Oryza sativa Os09g0370200 (Os09g0370200 protein)

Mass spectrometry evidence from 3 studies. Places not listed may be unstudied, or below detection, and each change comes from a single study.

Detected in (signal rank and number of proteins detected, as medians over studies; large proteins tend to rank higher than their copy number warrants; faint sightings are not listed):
* shoot; no. 2000 of 4300 (1 study)
* seed; no. 2300 of 6000 (1 study)
* shoot (Oryza sativa with Rhizoctonia solani); no. 2200 of 4300 (1 study)
* leaf; no. 3400 of 7000 (2 studies, 3200 to 3600)

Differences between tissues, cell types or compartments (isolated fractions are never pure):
* seed vs leaf — Oryza sativa — 1.7x higher (n=3)